Title: PF3D7_0306100, Uncharacterized protein in Plasmodium falciparum

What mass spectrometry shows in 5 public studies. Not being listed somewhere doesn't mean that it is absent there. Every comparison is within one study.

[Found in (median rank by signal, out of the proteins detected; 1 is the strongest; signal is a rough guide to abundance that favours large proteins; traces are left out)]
* asexual blood stage (Plasmodium falciparum with Homo sapiens) | no. 1900 of 5900 (1 study)
* gametocytes | no. 1700 of 4300 (1 study)
* cultured cells (Plasmodium falciparum with Homo sapiens) | no. 1300 of 2500 (1 study)
* cultured cells | no. 2000 of 3800 (2 studies, 1400 to 2500)

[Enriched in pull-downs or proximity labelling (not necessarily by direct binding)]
* PHD2-GFP pull-down vs control beads [GFP-trap pull-downs from nuclear extract of mixed-stage asexual Plasmodium falciparum 3D7 parasites]: 6.4x (n=4)
* BDP1-GFP pull-down vs control beads [GFP-trap pull-downs from nuclear extract of mixed-stage asexual Plasmodium falciparum 3D7 parasites]: 3.7x (n=4)
* PF3D7_0306100-GFP pull-down vs control beads [GFP-trap pull-downs from nuclear extract of mixed-stage asexual Plasmodium falciparum 3D7 parasites]: 26x (n=4)
* PF3D7_1225200-GFP pull-down vs control beads [GFP-trap pull-downs from nuclear extract of mixed-stage asexual Plasmodium falciparum 3D7 parasites]: 23x (n=4); this study has 3 more such comparisons